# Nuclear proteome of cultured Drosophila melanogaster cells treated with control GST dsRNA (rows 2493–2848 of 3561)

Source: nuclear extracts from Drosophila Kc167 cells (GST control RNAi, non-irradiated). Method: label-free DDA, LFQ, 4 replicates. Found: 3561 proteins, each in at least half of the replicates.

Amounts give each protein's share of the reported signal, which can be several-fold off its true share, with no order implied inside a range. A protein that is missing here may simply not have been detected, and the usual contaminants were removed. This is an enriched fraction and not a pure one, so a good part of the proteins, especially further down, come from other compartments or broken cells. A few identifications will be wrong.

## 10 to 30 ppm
Gene name	Name
11723	LD29420p
11906	RE39769p
Abi	Abelson interacting protein, isoform C
AC	GH08173p
Acaa	HL08109p
achi	Achintya, isoform A
Ack-like	Activated Cdc42 kinase-like
Adck1	AarF domain-containing kinase 1
Adck5	Uncharacterized protein, isoform A
Adss	Adenylosuccinate synthetase
Aef1	Adult enhancer factor 1
AIMP1	AaRS-interacting multifunctional protein 1
Akt	RAC serine/threonine-protein kinase
Alg10	Dol-P-Glc:Glc(2)Man(9)GlcNAc(2)-PP-Dol alpha-1,2-glucosyltransferase
ana1	Anastral spindle 1, isoform A
anon-66Db	Uncharacterized protein, isoform B
anon-WO0118547.91	SD04973p
anon-WO0140519.252	Uncharacterized protein, isoform D
anon-WO0172774.118	LD21662p
AnxB10	Annexin B10
aPKC	Atypical protein kinase C
Arp10	Actin-related protein 10, isoform A
asf1	Histone chaperone asf1
ash1	Histone-lysine N-methyltransferase ash1
Atg3	Autophagy-related protein 3
BcDNA:AT09463	Uncharacterized protein, isoform A
BcDNA:SD07008	Uncharacterized protein, isoform E
bcn92	LYR motif-containing protein 4 homolog
be	Ben, isoform C
BEST:GM10035	Uncharacterized protein, isoform C
Blm	RecQ-like DNA helicase Blm
brat	Protein brain tumor
brn	Beta-1,3-galactosyltransferase brn
BthD	Selenoprotein BthD
bur	Burgundy, isoform B
C3G	Guanine nucleotide-releasing factor 2
CaMKII	Calcium/calmodulin-dependent protein kinase type II alpha chain
Camp	Cathelicidin-like antimicrobial protein, isoform A
car	Vacuolar protein sorting-associated protein 33A
Cbs	Cystathionine beta-synthase
Cchl	Cytochrome c heme lyase
Cdc37	Hsp90 co-chaperone Cdc37
Cdc6	Cell division control protein
Cdk12	Cyclin-dependent kinase 12
CDK2AP1	CDK2-associated protein 1, isoform A
Cep135	Centrosomal protein 135kDa, isoform B
CG10417	Probable protein phosphatase CG10417
CG10616	Protein odr-4 homolog
CG11334	Methylthioribose-1-phosphate isomerase
CG11935	palmitoyl-protein hydrolase
CG12096	26S proteasome non-ATPase regulatory subunit 5
CG14683	Probable methyltransferase-like protein 15 homolog
CG17141	Mitochondrial ribosome-associated GTPase 1
CG17528	Serine/threonine-protein kinase CG17528
CG30491;CG30495	NADP-retinol dehydrogenase
CG31303	GDT1 family protein
CG42374	SOSS complex subunit C homolog
CG4968	Ubiquitin thioesterase otubain-like
CG5098	Uncharacterized protein CG5098
CG5316	Aprataxin-like protein
CG5543	Gastrulation defective protein 1 homolog
CG7766	Probable phosphorylase b kinase regulatory subunit alpha
CG7872	DnaJ homolog subfamily C member 25 homolog
CG8399	Putative ferric-chelate reductase 1 homolog
CG9004	Nucleolar MIF4G domain-containing protein 1 homolog
CG9630	Probable ATP-dependent RNA helicase DDX55 homolog
CHMP2B	Charged multivesicular body protein 2b
cl	Clot protein
ClpP	ATP-dependent Clp protease proteolytic subunit
ClpX	Caseinolytic protease chaperone subunit, isoform A
coa8	COA8 family protein CG14806, mitochondrial
cona	Corona
Cont	Contactin
cpt	
Crag	DENN domain-containing protein Crag
CrebB	Cyclic AMP response element-binding protein B
CROT	Carnitine O-octanoyltransferase, isoform A
Csl4	Csl4
csul	Protein arginine N-methyltransferase 5
Cul3	Cullin 3, isoform C
cwo	Transcription factor cwo
Cyp6a8	Cytochrome P450 6a8
Dci	Dodecenoyl-CoA delta-isomerase
DCTN5-p25	Dynactin 5, p25 subunit
Ddrgk1	DDRGK domain-containing protein 1
dgt5	Augmin complex subunit dgt5
Dhpr	Dihydropteridine reductase
dikar	Dikar, isoform C
Dmel\CG10171	Transmembrane protein 19
Dmel\CG10286	GH12023p
Dmel\CG10383	LD21810p
Dmel\CG10543	Uncharacterized protein, isoform D
Dmel\CG10914	RE23670p
Dmel\CG11200	Carbonyl reductase, isoform A
Dmel\CG11699	CG11699-RA protein
Dmel\CG12155	SD08447p
Dmel\CG1309	GH07444p
Dmel\CG13907	GH22266p
Dmel\CG14407	Glutaredoxin
Dmel\CG14450	RE67859p
Dmel\CG14695	IP09589p
Dmel\CG14964	Myomesin and myosin binding protein
Dmel\CG15111	Uncharacterized protein, isoform A
Dmel\CG1513	Oxysterol-binding protein
Dmel\CG15141	LD24839p
Dmel\CG15386	Uncharacterized protein
Dmel\CG1637	Purple acid phosphatase
Dmel\CG17233	Uncharacterized protein, isoform G
Dmel\CG17776	GEO10196p1
Dmel\CG17841	BcDNA.GH12326
Dmel\CG18324	Uncharacterized protein, isoform B
Dmel\CG2004	LD10016p
Dmel\CG2794	PfkB domain-containing protein
Dmel\CG3061	RH07106p
Dmel\CG32483	Retinoid-inducible serine carboxypeptidase
Dmel\CG3420	RE40412p
Dmel\CG34228	HDC05827
Dmel\CG42239	Uncharacterized protein
Dmel\CG4552	TBC1 domain family member 23
Dmel\CG4887	FI21118p1
Dmel\CG5359	Dynein light chain
Dmel\CG6654	GH09339p
Dmel\CG7139	Smr domain-containing protein
Dmel\CG7519	Uncharacterized protein, isoform B
Dmel\CG7556	GH07340p
Dmel\CG7744	FI17509p1
Dmel\CG8173	RE25723p
Dmel\CG8323	RE38146p
Dmel\CG8461	rRNA biogenesis protein RRP36
Dmel\CG8549	Ribosome maturation protein SBDS
Dmel\CG8578	LD07988p
Dmel\CG8839	LD05247p
Dmel\CG9114	LD21606p
Dmel\CG9706	FI21241p1
Dmel\CG9752	Queuosine salvage protein
Dmel\CG9953	Serine protease K12H4.7
DNAlig1	DNA ligase 1
dock	SH2/SH3 adapter protein dreadlocks
dor	Vacuolar protein sorting-associated protein 18 homolog
Dpck	Dephospho-CoA kinase
DPCoAC	Dephosphocoenzyme A carrier, isoform D
Dpm1	Dolichol-phosphate mannosyltransferase subunit 1
dup	Double parked, isoform A
ebd2	Earthbound 2, isoform A
EG:63B12.11	GEO02601p1
eIF2Balpha	Eukaryotic translation initiation factor 2B subunit alpha
EloB	Elongin B
eRF1	Eukaryotic peptide chain release factor subunit 1
Etl1	SWI/SNF-related matrix-associated actin-dependent regulator of chromatin subfamily A containing DEAD/H box 1 homolog
exu	Maternal protein exuperantia
Fbl6	F-box and leucine-rich repeat protein 6, isoform A
FBpp0074674	FI21813p1
Fitm2	Acyl-coenzyme A diphosphatase FITM2
fs(1)Yb	Female sterile (1) Yb
FucT6	Alpha-(1,6)-fucosyltransferase
Galk	GH11113p
Gas41	YEATS domain-containing protein 4
geminin	Geminin
Gos28	Golgi SNAP receptor complex member 1
GPHR	Golgi pH regulator
Gprk2	G protein-coupled receptor kinase 2
grsm	GH27579p
GstD3	Inactive glutathione S-transferase D3
gw	Protein Gawky
gwl	Greatwall, isoform B
gzl	E3 ubiquitin-protein ligase Godzilla
HBS1	Protein HBS1
hd	Protein downstream neighbor of son homolog
Hel89B	Helicase 89B, isoform B
HisT	Choline/ethanolamine transporter FLVCR1
Hou	Houki
how	Protein held out wings
Hrd3	HMG-coA reductase degradation 3, isoform A
Hrs	Hepatocyte growth factor-regulated tyrosine kinase substrate
Hyccin	GH21176p
hzg	Phosphatase Herzog
Ide	Insulin-degrading enzyme
IKKepsilon	FI05319p
Ing3	Inhibitor of growth protein
Ipo9	Importin-9
Irc	GH11385p
Irp-1B	Iron regulatory protein 1B
IscU	Iron-sulfur cluster assembly enzyme IscU
Ivd	Isovaleryl-CoA dehydrogenase, mitochondrial
jagn	Protein jagunal
kermit	GH21964p
kin17	FI03293p
kuz	ADAM10 endopeptidase
l(2)37Cd	Lethal (2) 37Cd
l(3)87Df	Cytochrome c oxidase assembly protein COX20, mitochondrial
lap	Phosphatidylinositol-binding clathrin assembly protein LAP
LeuRS-m	leucine--tRNA ligase
lic	Licorne
Lrch	Leucine-rich repeat and calponin homology domain-containing protein
lwr	Dorsal interacting protein 4
Marf1	MIP18541p
Mdh2	Malate dehydrogenase, mitochondrial
MED10	Mediator of RNA polymerase II transcription subunit 10
MED23	Mediator of RNA polymerase II transcription subunit 23
MED8	Mediator of RNA polymerase II transcription subunit 8
Mettl2	tRNA N(3)-methylcytidine methyltransferase Mettl2
Mettl3	N(6)-adenosine-methyltransferase MT-A70-like protein
Mgat1	Alpha1,3-mannose beta1,2-N-acetylglucosaminyltransferase 1
mino	MIP21506p
miple2	FI07208p
Mkk4	MAP kinase kinase 4, isoform A
Mob4	MOB kinase activator-like 4
mRpL14	EG:BACH48C10.6 protein
mRpL17	Large ribosomal subunit protein bL17m
mRpL18	Large ribosomal subunit protein uL18m
mRpL41	Large ribosomal subunit protein mL41
mRpL45	Large ribosomal subunit protein mL45
mRpS11	Mitochondrial ribosomal protein S11
mRpS18A	Large ribosomal subunit protein mL66
mRpS21	Mitochondrial ribosomal protein S21, isoform A
mRpS24	Small ribosomal subunit protein uS3m
mRpS26	Small ribosomal subunit protein mS26
mRpS34	Mitochondrial ribosomal protein S34
mRpS7	Small ribosomal subunit protein uS7m
mrt	Martik, isoform A
mrva	Lysosomal dipeptide transporter MFSD1
Mterf4	RE18748p
Mtl	AT17867p
Naa35	N-alpha-acetyltransferase 35, NatC auxiliary subunit homolog
Nasp	Nuclear autoantigenic sperm protein homolog
Nazo	Protein Nazo
NC2beta	Protein Dr1
NdufV3	NADH:ubiquinone oxidoreductase subunit V3
nebu	HL01062p
Nedd4	E3 ubiquitin-protein ligase Nedd-4
Nepl3	LD31822p
Nhe2	Sodium/hydrogen exchanger
Nnf1b	Nnf1b
Not3	CCR4-NOT transcription complex subunit 3, isoform A
Npl4	Nuclear protein localization protein 4 homolog
NP_999999999.3	DOMBspecific
Nrd1	FI23714p1
Nse1	Non-structural maintenance of chromosomes element 1 homolog
Nse4	Non-structural maintenance of chromosomes element 4
nst	Phosphoacetylglucosamine mutase
Nt5c	GH13262p
nudC	Nuclear migration protein nudC
p47	GH01724p
Pak3	Non-specific serine/threonine protein kinase
PAN3	PAN2-PAN3 deadenylation complex subunit PAN3
pbl	Pebble, isoform B
Pex11c	Peroxin 11c, isoform A
Pgant3	Polypeptide N-acetylgalactosaminyltransferase 3
PGAP5	Metallophosphoesterase 1 homolog
Pi3K68D	LD15217p
Pi4KIIalpha	Phosphatidylinositol 4-kinase type 2
PIG-B	GPI mannosyltransferase 3
PIP4K	Phosphatidylinositol 5-phosphate 4-kinase, isoform A
PolA1	DNA polymerase alpha catalytic subunit
PolA2	DNA polymerase alpha subunit B
PolD1	DNA polymerase delta catalytic subunit
Pop1	FI18256p1
Pop2	poly(A)-specific ribonuclease
PP2C	GM14138p
Pp2C1	LD34192p
Ppox	Protoporphyrinogen oxidase
prg	Zinc finger protein piragua
Pripl4	Uncharacterized protein, isoform C
Prosbeta2	Proteasome subunit beta
Prosbeta5	Proteasome subunit beta
prtp	Thioredoxin domain-containing protein 5 homolog
Prx3	Thioredoxin-dependent peroxide reductase, mitochondrial
put	Serine/threonine-protein kinase receptor
Pvf2	PDGF- and VEGF-related factor 2
r-l	Uridine 5'-monophosphate synthase
Rad60	DNA repair protein Rad60
RagA-B	GH04846p
ras	Inosine-5'-monophosphate dehydrogenase
RecQ5	DNA helicase RECQE
REPTOR	Protein CREBRF homolog
Rga	Regulator of gene activity
Rhau	RNA helicase
RhoGAP92B	Rho GTPase-activating protein 92B
rig	Gem-associated protein 5
Rok	Rho kinase, isoform C
Rox8	Rox8, isoform B
Rpn13	Proteasomal ubiquitin receptor ADRM1 homolog
Rrp4	Rrp4, isoform A
Rrp42	Ribosomal RNA-processing protein 42
Rtel1	Regulator of telomere elongation helicase 1 homolog
Rtf1	RNA polymerase-associated protein Rtf1
SCAR	Wiskott-Aldrich syndrome protein family member
Sccpdh1	AT14148p
sds22	GH07711p
Skp2	S-phase kinase-associated protein 2, isoform A
SLC46	Probable peptidoglycan muropeptide transporter SLC46
slmb	LD08669p
Slu7	Pre-mRNA-splicing factor Slu7
SPARC	BM-40
Spc25	Kinetochore protein Spc25
Spf30	Survival of motor neuron-related-splicing factor 30
Src64B	Tyrosine-protein kinase Src64B
Ssu72	RNA polymerase II subunit A C-terminal domain phosphatase SSU72
stc	Protein shuttle craft
ste14	Protein-S-isoprenylcysteine O-methyltransferase
stmA	Protein EFR3 homolog cmp44E
Strip	AT20596p
Sugb	Sugar baby, isoform C
Syf2	Pre-mRNA-splicing factor Syf2
Syx13	LD27581p
Syx18	Syntaxin-18
Syx8	Syntaxin 8
Taf10b	Transcription initiation factor TFIID subunit 10b
Taf7	Transcription initiation factor TFIID subunit 7
Tes	Testin
thoc6	THO complex subunit 6
Tim9b	Mitochondrial import inner membrane translocase subunit Tim10B
Tina-1	Troponin C-akin-1 protein
tko	Small ribosomal subunit protein uS12m
Tmem63	Mechanosensitive cation channel Tmem63
TppII	Tripeptidyl-peptidase 2
Tpst	Protein-tyrosine sulfotransferase
tra2	Transformer-2 sex-determining protein
Trabd	RE12073p
Traf-like	TNF-receptor-associated factor-like, isoform B
Tre1	Protein trapped in endoderm-1
Trpml	SD02261p
trsn	Translin
Trx2	Thioredoxin-2
TSG101	Tumor suppressor protein 101
Tsp42Ee	Tetraspanin
tst	LD23303p
twf	Twinfilin
UbcE2M	Nedd8-conjugating enzyme UbcE2M
Uck	Uridine-cytidine kinase
Ugalt	CMP-sialic acid/UDP-galactose transporter
UKL	Peptidyl-prolyl cis-trans isomerase
Use1	Vesicle transport protein USE1
Vha36-1	V-type proton ATPase subunit D 1
VhaSFD	V-type proton ATPase subunit H
vls	Protein valois
vnc	N-terminal amino-acid N(alpha)-acetyltransferase NatA
Vps16A	Vacuolar protein sorting-associated protein 16 homolog
Vps20	Vacuolar protein sorting 20, isoform A
Vps26	Vacuolar protein sorting-associated protein 26
Vps28	Vacuolar protein sorting-associated protein 28 homolog
Vps60	Charged multivesicular body protein 5
Vti1b	FI17308p1
wac	Augmin complex subunit wac
wdb	Serine/threonine protein phosphatase 2A regulatory subunit
wek	Zinc finger protein weckle
wuho	tRNA (guanine-N(7)-)-methyltransferase non-catalytic subunit wuho
Yip1d1	Protein YIPF
yki	Transcriptional coactivator yorkie
z	Regulatory protein zeste
Zcchc7	Zinc finger CCHC-type containing 7
Zdhhc8	Palmitoyltransferase ZDHHC8
Zif	LD25151p
Zip102B	Zinc/iron regulated transporter-related protein 102B, isoform E
ZIPIC	Zinc finger protein ZIPIC
Zpr1	Zinc finger protein ZPR1